## FCN3 Ficolin 3, Macaca mulatta

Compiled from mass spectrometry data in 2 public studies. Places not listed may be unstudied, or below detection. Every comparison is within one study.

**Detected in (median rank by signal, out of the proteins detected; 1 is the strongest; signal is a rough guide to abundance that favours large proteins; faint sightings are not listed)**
  cerebrospinal fluid	rank 400 of 750 (1 study)
  lung	rank 2300 of 6200 (1 study)
  femoral vein	rank 2300 of 3300 (1 study)
  carotid artery	rank 3100 of 4500 (1 study)